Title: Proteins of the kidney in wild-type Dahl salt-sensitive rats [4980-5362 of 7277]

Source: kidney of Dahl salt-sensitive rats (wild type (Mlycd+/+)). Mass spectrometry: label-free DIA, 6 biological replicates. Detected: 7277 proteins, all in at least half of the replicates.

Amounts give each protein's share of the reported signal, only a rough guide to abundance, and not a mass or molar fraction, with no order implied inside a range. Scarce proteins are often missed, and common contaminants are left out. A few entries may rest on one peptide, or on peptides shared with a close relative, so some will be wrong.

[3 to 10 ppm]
2510039O18Rikl (RIKEN cDNA 2510039O18 gene like) [D3ZLT7]; A0A0G2K736; A0A8I5YCC9; A0A8I5ZSZ6; A0A8I5ZXX9; A0A8I5ZZN5; A0A8I6A4I6; A0A8I6A5I4.
A0A8I6A7L5; A0A8I6AAN1; A0A8I6ADL4; A0A8I6AKG0; Aacs (Acetoacetyl-CoA synthetase) [Q9JMI1]; Aasdhppt (L-aminoadipate-semialdehyde dehydrogenase-phosphopantetheinyl transferase) [B2RYJ4]; Abhd17b (Alpha/beta hydrolase domain-containing protein 17B) [Q6AY17]; AC132020.1 (28S ribosomal protein S36, mitochondrial) [A0A8I6A554].
Accs (1-aminocyclopropane-1-carboxylate synthase-like) [A0A8J8YIP6]; Adam17 (Disintegrin and metalloproteinase domain-containing protein 17) [Q9Z1K9]; Adcy9 (Adenylate cyclase type 9) [M0R5U4]; Adgra3 (Adhesion G protein-coupled receptor A3) [A0A0G2JSU2]; Adgrf1 (Adhesion G protein-coupled receptor F1) [A0A8I6AIR1]; Aga (N(4)-(Beta-N-acetylglucosaminyl)-L-asparaginase) [P30919]; Agpat4 (1-acyl-sn-glycerol-3-phosphate acyltransferase delta) [Q924S1]; Aif1 (Allograft inflammatory factor 1) [P55009].
Akt1 (RAC-alpha serine/threonine-protein kinase) [P47196]; Amy2 (Pancreatic alpha-amylase) [P00689]; Anapc15 (Anaphase-promoting complex subunit 15) [D3ZQX4]; Angptl2 (Angiopoietin-like 2) [G3V862]; Ank1 (Ankyrin 1) [A0A8I5ZJ94]; Ankrd13a (Ankyrin repeat domain 13a) [A0A8I5ZL63]; Ankzf1 (tRNA endonuclease ANKZF1) [Q66H85]; Ap1s2 (AP complex subunit sigma) [A0A8I5ZVG9].
Apaf1 (Apoptotic protease-activating factor 1) [Q9EPV5]; Arhgef16 (LOC687105 protein) [B2GUW2]; Arih2 (E3 ubiquitin-protein ligase ARIH2) [D3ZJB8]; Arsl (Steryl-sulfatase) [Q32KK0]; Asb9 (Ankyrin repeat and SOCS box-containing 9) [F1M6U5]; Asns (Asparagine synthetase [glutamine-hydrolyzing]) [P49088]; Atg7 (Ubiquitin-like modifier-activating enzyme ATG7) [Q641Y5]; Atp6ap1 (V-type proton ATPase subunit S1) [O54715].
B1WC03; B2GUZ4; B2GV62; B2RYP8; B3DMA5; B4gat1 (Beta-1,4-glucuronyltransferase 1) [D3ZHA1]; Baiap2l1 (BAR/IMD domain-containing adapter protein 2-like 1) [Q3KR97]; Bcas3 (BCAS3 microtubule associated cell migration factor) [A0A8I6GK77].
Bcl2l2 (Bcl-2-like protein 2) [O88996]; Bnip3 (BCL2 interacting protein 3) [Q9ET45]; Brix1 (Ribosome biogenesis protein BRX1 homolog) [Q4QQT6]; Brms1l (BRMS1 like transcriptional repressor) [A0A096MJP7]; Bsdc1 (BSD domain containing 1) [A0A8I6AS17]; Bspry (B box and SPRY domain-containing protein) [Q6P6S3]; C4b (Complement C4B) [Q6MG90]; Cand2 (Cullin-associated NEDD8-dissociated protein 2) [Q9R0L4].
Capn7 (Calpain-7) [Q499T5]; Casc3 (Protein CASC3) [Q8K3X0]; Casp7 (Caspase 7) [A0A8I5ZQU7]; Casp8 (Caspase-8) [Q9JHX4]; Cav2 (Caveolin-2) [Q2IBC5]; Cblb (E3 ubiquitin-protein ligase CBL-B) [Q8K4S7]; Ccdc127 (Coiled-coil domain-containing protein 127) [Q6PEB9]; Ccdc134 (Coiled-coil domain-containing protein 134) [Q5M862].
Ccdc186 (Coiled-coil domain containing 186) [A0A0G2K8K1]; Cdc26 (Anaphase-promoting complex subunit CDC26) [Q6YDN7]; Cdc42ep4 (CDC42 effector protein 4) [B1WC33]; Cdh13 (Cadherin-13) [Q8R490]; Cdk4 (Cyclin-dependent kinase 4) [P35426]; Celsr2 (Cadherin EGF LAG seven-pass G-type receptor 2) [Q9QYP2]; Cep104 (Centrosomal protein of 104 kDa) [D3Z8X7]; Cep131 (Centrosomal protein 131) [D4AEL8].
Cfi (Complement factor I) [Q9WUW3]; Chchd6 (MICOS complex subunit Mic25) [D4A7N1]; Chd1l (Chromodomain helicase DNA binding protein 1-like) [A0A8I5ZYW5]; Chd2 (Chromodomain helicase DNA binding protein 2) [A0A0G2KA92]; Chga (Chromogranin-A) [P10354]; Clcc1 (Chloride channel CLIC-like protein 1) [Q9WU61]; Clcn2 (Chloride channel protein 2) [P35525]; Clcn6 (Chloride channel protein) [D4A3H5].
Clec10a (C-type lectin domain family 10 member A) [P49301]; Clec11a (C-type lectin domain family 11 member A) [O88201]; Clptm1l (Lipid scramblase CLPTM1L) [D4A416]; Cmtr1 (Cap-specific mRNA (nucleoside-2'-O-)-methyltransferase 1) [Q5U2Z5]; Cnot11 (CCR4-NOT transcription complex subunit 11) [B0BNA9]; Col6a6 (Collagen type VI alpha 6 chain) [D3ZL10]; Comtd1 (Catechol-O-methyltransferase domain containing 1) [D3ZM21]; Cops3 (COP9 signalosome complex subunit 3) [Q68FW9].
Copz2 (Coatomer subunit zeta) [D4ADP9]; Cpxm1 (Carboxypeptidase X (M14 family), member 1) [D3ZW78]; Crebbp (Histone lysine acetyltransferase CREBBP) [Q6JHU9]; Cstf3 (Cleavage stimulation factor subunit 3) [F1M4W7]; Cx3cl1 (Fractalkine) [O55145]; Cyb5r4 (Cytochrome b5 reductase 4) [Q68EJ0]; D3ZXP3; Dab2ip (Disabled homolog 2-interacting protein) [Q6P730].
Ddx39a (ATP-dependent RNA helicase DDX39A) [Q5U216]; Ddx3y (RNA helicase) [A0A8I6A7A4]; Ddx47 (RNA helicase) [A0A8I5ZKX7]; Dennd1a (DENN domain containing 1A) [A0A0G2K6J1]; Derpc (Decreased expression in renal and prostate cancer protein) [B2RYL1]; Dgkg (Diacylglycerol kinase gamma) [P49620]; Dhx29 (ATP-dependent RNA helicase DHX29) [D3ZHW0]; Dnah1 (Dynein axonemal heavy chain 1) [Q63164].
Dnajc17 (DnaJ homolog subfamily C member 17) [D3ZSC8]; Dnttip2 (Deoxynucleotidyltransferase, terminal, interacting protein 2) [D3ZHM7]; Ebna1bp2 (EBNA1 binding protein 2) [Q5M920]; Eef1a2 (Elongation factor 1-alpha 2) [P62632]; Eef1akmt1 (EEF1A lysine methyltransferase 1) [A0A096MKD1]; Efhd1 (EF-hand domain family, member D1) [D4A9T5]; Eif2ak2 (Interferon-induced, double-stranded RNA-activated protein kinase) [Q63184]; Eml3 (Echinoderm microtubule-associated protein-like 3) [D4A4R1].
ENSRNOG00000067897 (Ig-like domain-containing protein) [A0A8I6GIW0]; ENSRNOG00000069878 (Uncharacterized protein) [A0A8I6AUG6]; ENSRNOG00000070329 (Perilipin) [A0A8I5ZWT7]; Entr1 (Endosome-associated-trafficking regulator 1) [F1LMK3]; Ep300 (histone acetyltransferase) [A0A8I6G641]; Epn2 (Epsin-2) [Q9Z1Z3]; Erbb3 (Receptor tyrosine-protein kinase erbB-3) [Q62799]; Etv6 (ETS variant transcription factor 6) [F7FKU1].
F1M6V8; Fam118b (Protein FAM118B) [Q4QQT2]; Fam13a (Family with sequence similarity 13, member A) [D3ZA02]; Fam20c (FAM20C) [B1WBN7]; Fam98a (Protein FAM98A) [Q5FWT1]; Fanca (FA complementation group A) [A0A8I6AGX8]; Fbxl15 (F-box/LRR-repeat protein 15) [D4ABB4]; Fbxl20 (F-box/LRR-repeat protein 20) [Q9QZH7].
Fbxo21 (F-box protein 21) [F1M5Q6]; Fbxo22 (F-box protein 22) [F7EM85]; Fbxw11 (F-box and WD repeat domain containing 11) [A0A8I6GIW9]; Fbxw5 (F-box/WD repeat-containing protein 5) [Q4KLI9]; Fgd2 (FYVE, RhoGEF and PH domain containing 2) [D3Z9I3]; Fgfr1op2 (FGFR1 oncogene partner 2 homolog) [Q6TA25]; Flvcr2 (Choline/ethanolamine transporter FLVCR2) [P60815]; Fmc1 (Protein FMC1 homolog) [Q4G012].
Fndc3b (Fibronectin type III domain containing 3B) [D4A0W7]; Garem1 (GRB2 associated regulator of MAPK1 subtype 1) [A0A8I6AHF4]; Gdap2 (Ganglioside-induced differentiation-associated-protein 2) [Q66H63]; Gemin5 (Gem-associated protein 5) [D3ZGD0]; Gga3 (ADP-ribosylation factor-binding protein GGA3) [A0A0G2JV04]; Glb1l2 (Beta-galactosidase) [A0A8I6ARG8]; Gng12 (Guanine nucleotide-binding protein subunit gamma) [G3V6P8]; Gpc6 (Glypican 6) [A0A096MJY1].
Gpn3 (GPN-loop GTPase 3) [Q6R518]; Gpr108 (Protein GPR108) [Q6P6V6]; Gprc5c (G-protein coupled receptor family C group 5 member C) [Q3KRC4]; Grb7 (Growth factor receptor-bound protein 7) [Q9QZC5]; Gtdc1 (tRNA-queuosine alpha-mannosyltransferase) [Q53E76]; Gtf2f2 (General transcription factor IIF subunit 2) [Q01750]; Gtf3c2 (General transcription factor 3C polypeptide 2) [A0A0G2K679]; Gtpbp6 (Putative GTP-binding protein 6) [A0A8I5ZU18].
Hao1 (2-Hydroxyacid oxidase 1) [B0BNF9]; Haus5 (HAUS augmin-like complex, subunit 5) [D4AB06]; Hcls1 (Hematopoietic cell specific Lyn substrate 1) [F7F5Q9]; Hdgfl3 (Hepatoma-derived growth factor-related protein 3) [Q923W4]; Heatr1 (HEAT repeat-containing protein 1) [M0R3U0]; Hebp1 (Heme-binding protein 1) [B4F7C7]; Herc2 (E3 ubiquitin-protein ligase HERC2) [A0A0G2JUC9]; Herpud1 (Homocysteine inducible ER protein with ubiquitin like domain 1) [A0A8I6B3C5].
Hk2 (Hexokinase-2) [P27881]; Hmox1 (Heme oxygenase 1) [P06762]; Hoxd8 (Homeobox protein Hox-D8) [A0A8I5ZP54]; Hspa1l (Heat shock 70 kDa protein 1-like) [P55063]; Igf2bp2 (Insulin-like growth factor 2 mRNA-binding protein 2) [D3ZWZ6]; Igfals (Insulin-like growth factor-binding protein complex acid labile subunit) [P35859]; Igsf11 (Immunoglobulin superfamily member 11) [Q5U2P2]; Ilkap (Integrin-linked kinase-associated serine/threonine phosphatase 2C) [Q9Z1Z6].
Ints12 (Integrator complex subunit 12) [Q68FR3]; Ints14 (Integrator complex subunit 14) [Q66H58]; Ints3 (Integrator complex subunit 3) [D3ZUT9]; Ints7 (Integrator complex subunit 7) [D4ADS6]; Irag1 (Inositol 1,4,5-triphosphate receptor associated 1) [D3ZDF3]; Irag2 (Inositol 1,4,5-triphosphate receptor associated 2) [F1LXR9]; Isg15 (Ubiquitin-like protein ISG15) [D4A3X3]; Itga8 (Integrin alpha-8) [F7F1E3].
Itgal (Integrin subunit alpha L) [F1LP44]; Itgax (Integrin subunit alpha X) [A0A8I5ZWP3]; Itm2c (Integral membrane protein 2C) [Q5PQL7]; Kank4 (KN motif and ankyrin repeat domains 4) [A0A8I6A9C5]; Kansl3 (KAT8 regulatory NSL complex subunit 3) [Q3KR73]; Katnal1 (Katanin p60 ATPase-containing subunit A-like 1) [Q5XIK7]; Kcnj10 (ATP-sensitive inward rectifier potassium channel 10) [P49655]; Kdf1 (Keratinocyte differentiation factor 1) [Q6AY88].
Kdsr (3-dehydrosphinganine reductase) [A0A8I6AMK1]; Kpna6 (Importin subunit alpha) [A0A0G2JZS1]; Lamtor5 (Ragulator complex protein LAMTOR5) [D3ZF11]; Ldlr (Low-density lipoprotein receptor) [P35952]; Ldlrap1 (Low density lipoprotein receptor adapter protein 1) [D3ZAR1]; Lgals8 (Galectin-8) [Q62665]; Llph (Protein LLP homolog) [B0BN98]; Lmf1 (Lipase maturation factor) [A0A8I6ABF2].
LOC120102832 (RNA-binding protein 12B-A-like) [A0A8I6ADB2]; Lrsam1 (E3 ubiquitin-protein ligase LRSAM1) [A0A8I6AEY5]; Lsm1 (U6 snRNA-associated Sm-like protein LSm1) [D3ZWB1]; Lsm14a (LSM14A mRNA processing body assembly factor) [A0A096MJY7]; Luc7l1 (LUC7-like) [G3V9R0]; Maged2 (Melanoma-associated antigen D1) [Q3B7U1]; Magi3 (Membrane-associated guanylate kinase, WW and PDZ domain-containing protein 3) [Q9JK71]; Map2k4 (Dual specificity mitogen-activated protein kinase kinase 4) [Q4KSH6].
Mapk4 (Mitogen-activated protein kinase 4) [Q63454]; Mavs (Mitochondrial antiviral-signaling protein) [Q66HG9]; Med1 (Mediator of RNA polymerase II transcription subunit 1) [A0A8I6AC46]; Med10 (Mediator of RNA polymerase II transcription subunit 10) [D4A7K6]; Med8 (Mediator of RNA polymerase II transcription subunit 8) [A0A8I6AU03]; Mepce (RNA methyltransferase) [G3V656]; Mettl13 (eEF1A lysine and N-terminal methyltransferase) [A0A8I5ZV13]; Mgat5 (Alpha-1,6-mannosylglycoprotein 6-beta-N-acetylglucosaminyltransferase A) [Q08834].
Mif4gd (MIF4G domain-containing protein) [Q6AXU7]; Mindy1 (Ubiquitin carboxyl-terminal hydrolase MINDY-1) [Q5BJQ2]; Mlst8 (Target of rapamycin complex subunit LST8) [Q9Z2K5]; Mocs3 (Adenylyltransferase and sulfurtransferase MOCS3) [D4A8L5]; Mrpl51 (Large ribosomal subunit protein mL51) [D3ZPE6]; Msrb1 (Methionine-R-sulfoxide reductase B1) [Q52KJ8]; Msto1 (Misato mitochondrial distribution and morphology regulator 1) [A0A8I6AIT8]; Mterf4 (Transcription termination factor 4, mitochondrial) [Q4G078].
Mtfmt (Methionyl-tRNA formyltransferase, mitochondrial) [Q5I0C5]; Mtrr (Methionine synthase reductase) [Q498R1]; Myo9b (Unconventional myosin-IXb) [Q63358]; Naa10 (N-terminal amino-acid N(alpha)-acetyltransferase NatA) [A0A8I6A9B2]; Nat10 (RNA cytidine acetyltransferase) [G3V752]; Nat8f5 (Probable N-acetyltransferase family 8 member 5) [Q9QXS7]; Nbn (Nibrin) [Q9JIL9]; Ncam1 (Neural cell adhesion molecule 1) [P13596].
Ndufa11 (NADH dehydrogenase [ubiquinone] 1 alpha subcomplex subunit 11) [Q80W89]; Nelfcd (Negative elongation factor complex member C/D) [A0A8I6B5Y3]; Nif3l1 (NIF3-like protein 1) [Q4V7D6]; Nol9 (Polynucleotide 5'-hydroxyl-kinase NOL9) [A0A8I5YBW7]; Nom1 (Nucleolar MIF4G domain-containing protein 1) [A0A8I6AUC8]; Nosip (Nitric oxide synthase-interacting protein) [A0A8I5ZL30]; Nubp1 (Cytosolic Fe-S cluster assembly factor NUBP1) [Q5I0L4]; Nudt16 (U8 snoRNA-decapping enzyme) [G3V7P6].
Orai1 (Calcium release-activated calcium channel protein 1) [Q5M848]; Os9 (Protein OS-9) [Q5RKH6]; Oxld1 (Oxidoreductase-like domain containing 1) [M0R3T0]; P4ha2 (procollagen-proline 4-dioxygenase) [A0A8I6ASK1]; Parn (Poly(A)-specific ribonuclease PARN) [A0A8J8Y7Y5]; Pcnt (Pericentrin) [D3ZMY8]; Pde6d (Retinal rod rhodopsin-sensitive cGMP 3',5'-cyclic phosphodiesterase subunit delta) [D3ZRD3]; Pfkfb4 (6-phosphofructo-2-kinase/fructose-2,6-bisphosphatase 4) [P25114].
Pgap1 (GPI inositol-deacylase) [Q765A7]; Phkb (Phosphorylase b kinase regulatory subunit) [A0A8J8YFM3]; Pigo (Phosphatidylinositol glycan anchor biosynthesis, class O) [A0A8I6ABT3]; Pigr (Polymeric immunoglobulin receptor) [P15083]; Pigt (Phosphatidylinositol glycan anchor biosynthesis, class T) [A0A8I6GIH3]; Pik3c2a (Phosphatidylinositol 4-phosphate 3-kinase C2 domain-containing subunit alpha) [D3ZTF6]; Pip4k2a (Phosphatidylinositol 5-phosphate 4-kinase type-2 alpha) [Q9R0I8]; Pip4k2b (Phosphatidylinositol 5-phosphate 4-kinase type-2 beta) [O88377].
Pip5k1a (Phosphatidylinositol 4-phosphate 5-kinase type-1 alpha) [D3ZSI8]; Plek (Pleckstrin) [Q4KM33]; Plscr4 (Phospholipid scramblase) [G3V719]; Plxnb1 (Plexin-B1) [D3ZDX5]; Polr3a (DNA-directed RNA polymerase subunit) [E9PTB6]; Ppp1r11 (E3 ubiquitin-protein ligase PPP1R11) [Q6MFY6]; Ppp2r5b (Serine/threonine-protein phosphatase 2A 56 kDa regulatory subunit beta isoform) [Q80W83]; Pqbp1 (Polyglutamine-binding protein 1) [Q6PCT5].
Prcp (Lysosomal Pro-X carboxypeptidase) [D4AA31]; Prkcb (Protein kinase C beta type) [P68403]; Prkch (Protein kinase C eta type) [Q64617]; Prkci (Protein kinase C iota type) [F1M7Y5]; Prkcz (Protein kinase C zeta type) [P09217]; Pros1 (Vitamin K-dependent protein S) [P53813]; Psmg3 (Proteasome assembly chaperone 3) [D3ZIU2]; Ptbp2 (Polypyrimidine tract-binding protein 2) [Q66H20].
Q4G086; Q5BK47; Q6AYN8; Qrsl1 (Glutamyl-tRNA(Gln) amidotransferase subunit A, mitochondrial) [Q5FWT5]; Rab27a (Ras-related protein Rab-27A) [P23640]; Rab35 (Ras-related protein Rab-35) [Q5U316]; Rab3d (GTP-binding protein Rab-3D) [Q63942]; Rab3il1 (Guanine nucleotide exchange factor for Rab-3A) [Q99NH3].
Ranbp10 (RAN binding protein 10) [D3Z7Z5]; Rap1gap2 (RAP1 GTPase activating protein 2) [A0A0G2K0S7]; Rbbp5 (Retinoblastoma-binding protein 5) [D3ZC01]; Rbm15 (RNA-binding protein 15) [M0R3Z8]; Rbm45 (RNA-binding protein 45) [Q8CFD1]; Rdh10 (Retinol dehydrogenase 10) [Q80ZF7]; Recql (ATP-dependent DNA helicase Q1) [Q6AYJ1]; Reg3g (Regenerating islet-derived protein 3-gamma) [P42854].
Rhbdd2 (Rhomboid domain containing 2) [D3ZQG3]; Rnd3 (Rho-related GTP-binding protein RhoE) [Q6SA80]; Rnf113a2 (Ring finger protein 113A2) [Q67ER1]; Rnf114 (E3 ubiquitin-protein ligase RNF114) [Q6J2U6]; Rnf121 (Ring finger protein 121) [A0A8I6AJW1]; Rnf170 (E3 ubiquitin-protein ligase RNF170) [A0A8I5ZKY1]; Rngtt (mRNA-capping enzyme) [D3ZH30]; Rpl32 (Large ribosomal subunit protein eL32) [P62912].
Rprd2 (Regulation of nuclear pre-mRNA domain containing 2) [A0A8I6AHR3]; Rps29 (Small ribosomal subunit protein uS14) [P62275]; Rps6ka4 (Ribosomal protein S6 kinase) [D3ZSB7]; Rps6ka5 (Ribosomal protein S6 kinase) [A0A8I6A7D1]; Rps6kb1 (Ribosomal protein S6 kinase beta-1) [P67999]; Rps6kb2 (non-specific serine/threonine protein kinase) [D4AE24]; Rrp15 (RRP15-like protein) [Q5M947]; Rsrc2 (Arginine/serine-rich coiled-coil protein 2) [Q5PQR4].
Rxrb (Retinoic acid receptor RXR-beta) [P49743]; Safb2 (Scaffold attachment factor B2) [A0A8I6AJV7]; Saraf (Store-operated calcium entry-associated regulatory factor) [Q6AYN2]; Sdk1 (Sidekick cell adhesion molecule 1) [A0A8I6A427]; Sec14l2 (SEC14-like protein 2) [Q99MS0]; Serpine1 (Plasminogen activator inhibitor 1) [P20961]; Setd1b ([histone H3]-lysine(4) N-methyltransferase) [A0A8I6ANV4]; Sh2b1 (SH2B adapter protein 1) [Q62985].
Sh3yl1 (SH3 domain-containing YSC84-like protein 1) [B0BNA1]; Shroom4 (Shroom family member 4) [F1LVL5]; Slc22a5 (Organic cation/carnitine transporter 2) [O70594]; Slc26a2 (Sulfate transporter) [O70531]; Slc30a5 (Zinc transporter) [D3ZY54]; Slc33a1 (Acetyl-coenzyme A transporter 1) [Q6AYY8]; Slc38a10 (Solute carrier family 38 member 10) [E9PT23]; Slc4a2 (Anion exchange protein 2) [P23347].
Slit2 (Slit homolog 2 protein) [Q9WVC1]; Smim20 (Small integral membrane protein 20) [C0HLM6]; Sod3 (Extracellular superoxide dismutase [Cu-Zn]) [Q08420]; Sos2 (SOS Ras/Rho guanine nucleotide exchange factor 2) [F1MAI3]; Spin1 (Spindlin-1) [Q4V8J7]; Sqstm1 (Sequestosome-1) [O08623]; St14 (Suppressor of tumorigenicity 14 protein homolog) [Q9JJI7]; Stk39 (STE20/SPS1-related proline-alanine-rich protein kinase) [O88506].
Stra6 (Receptor for retinol uptake STRA6) [Q4QR83]; Sugp1 (SURP and G-patch domain-containing protein 1) [Q68FU8]; Syde1 (Rho GTPase-activating protein SYDE1) [D3ZZN9]; Taf4b (TATA-box binding protein associated factor 4b) [F1LT11]; Taf9/Taf9b (Transcription initiation factor TFIID subunit 9) [Q5BKE0]; Taok3 (Serine/threonine-protein kinase TAO3) [Q53UA7]; Tbc1d22a (TBC1 domain family, member 22a) [A0A8I5ZPV1]; Tbc1d4 (TBC1 domain family member 4) [D3ZGN0].
Tbl1xr1 (F-box-like/WD repeat-containing protein TBL1XR1) [D3ZNF4]; Tcf25 (Ribosome quality control complex subunit TCF25) [A0A8I6ASZ5]; Tdp2 (Tyrosyl-DNA phosphodiesterase 2) [Q3T1H5]; Tfcp2l1 (Transcription factor CP2-like 1) [D3ZHA6]; Tgfbr2 (TGF-beta receptor type-2) [P38438]; Tgfbrap1 (Transforming growth factor, beta receptor associated protein 1) [A0A8I6APH2]; Tmem115 (Transmembrane protein 115) [D3ZE59]; Tmem143 (Transmembrane protein 143) [D3ZSD8].
Tmem201 (Transmembrane protein 201) [D3ZBW3]; Tmem209 (Transmembrane protein 209) [Q68FR5]; Tmem245 (Transmembrane protein 245) [D3ZXD8]; Tmem259 (Transmembrane protein 259) [F1LPC5]; Tmem59 (Transmembrane protein 59) [D3ZTP3]; Tmem72 (Transmembrane protein 72) [D4A2U6]; Tmt1a (Thiol methyltransferase 1A) [Q3KRE2]; Tppp3 (Tubulin polymerization-promoting protein family member 3) [Q5PPN5].
Tprg1l (Tumor protein p63-regulated gene 1-like protein) [A8WCF8]; Traf6 (TNF receptor-associated factor 6) [B5DF45]; Trappc14 (Trafficking protein particle complex subunit 14) [A0A0G2KAX2]; Trappc6b (Trafficking protein particle complex subunit 6B) [D3ZES2]; Trim14 (Trim14 protein) [B2RYH2]; Trim41 (Tripartite motif-containing 41) [A0A8I6AF80]; Trim47 (E3 ubiquitin-protein ligase TRIM47) [D3ZA22]; Trmt61a (tRNA (adenine(58)-N(1))-methyltransferase catalytic subunit TRMT61A) [Q6AY46].
Tsnax (Translin-associated protein X) [Q9JHB5]; Ttc27 (Tetratricopeptide repeat protein 27) [D3ZTG2]; Tubb1 (Tubulin beta chain) [M0R8B6]; Tubgcp4 (Gamma-tubulin complex component) [A0A8I6GK03]; Tubgcp6 (Gamma-tubulin complex component 6) [D4A709]; Tut7 (RNA uridylyltransferase) [A0A8I6GE00]; Tyms (Thymidylate synthase) [P45352]; Tyw3 (tRNA wybutosine-synthesizing protein 3 homolog) [D3ZHR8].
Ubac1 (Ubiquitin-associated domain-containing protein 1) [Q5XIR9]; Ube2f (NEDD8-conjugating enzyme UBE2F) [Q5U203]; Ubqln4 (Ubiquilin-4) [D4A3P1]; Ugt2b34l1 (UDP-glucuronosyltransferase) [F1LTB8]; Unk (Unk zinc finger) [D3ZV40]; Upp1 (Uridine phosphorylase) [F7F0D5]; Utp18 (U3 small nucleolar RNA-associated protein 18 homolog) [A0A8I5ZPJ9]; Vipas39 (Spermatogenesis-defective protein 39 homolog) [Q5PQN6].
Was (Actin nucleation-promoting factor WAS) [M0RBE8]; Wbp4 (WW domain-binding protein 4) [Q5HZF2]; Wdr45 (WD repeat domain phosphoinositide-interacting protein 4) [Q5U2Y0]; Wdr70 (WD repeat-containing protein 70) [Q5EB92]; Wipf1 (WAS/WASL-interacting protein family member 1) [Q6IN36]; Wnt8b (Protein Wnt) [D3ZND6]; Wrnip1 (ATPase WRNIP1) [Q8CG07]; Wtap (Pre-mRNA-splicing regulator WTAP) [D3ZPY0].
Yipf2 (Protein YIPF2) [Q5XIT3]; Yrdc (Threonylcarbamoyl-AMP synthase) [Q499R4]; Zc3h14 (Zinc finger CCCH domain-containing protein 14) [Q7TMD5]; Zfyve1 (Zinc finger FYVE domain-containing protein 1) [D4A3T4]; Zfyve19 (Zinc finger FYVE-type containing 19) [A0A8J8Y9Q4]; Zmynd11 (Zinc finger, MYND-type containing 11) [A0A8I6B3K8]; Znf24 (Zinc finger protein 24) [Q7TNK3].